# Pseudomonas aeruginosa PA3920, Probable metal transporting P-type ATPase

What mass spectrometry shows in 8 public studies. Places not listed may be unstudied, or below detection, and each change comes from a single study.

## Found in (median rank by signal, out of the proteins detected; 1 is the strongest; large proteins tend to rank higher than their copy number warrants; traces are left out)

• cultured cells: #1500 of 3300 (7 studies, 950 to 1900)
• cultured cells (Pseudomonas aeruginosa with Pseudomonas phage WCHPA-P1): #2000 of 3400 (1 study)
• cultured cells (Pseudomonas aeruginosa with Pseudomonas phage phiKZ): #2000 of 3300 (1 study)

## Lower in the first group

• Pseudomonas aeruginosa cultured in LB medium to early stationary phase | oxaborole-resistant mutant 5 vs wild type | 1.6-fold (n=4)
• Pseudomonas aeruginosa cultured in LB medium to early stationary phase | oxaborole-resistant mutant 7 vs wild type | 1.5-fold (n=4)
• Pseudomonas aeruginosa cultured in LB medium to early stationary phase | oxaborole-resistant mutant 10 vs wild type | 1.6-fold (n=4)
• Pseudomonas aeruginosa cultured in LB medium to early stationary phase | oxaborole-resistant mutant 11 vs wild type | 2.1-fold (n=4)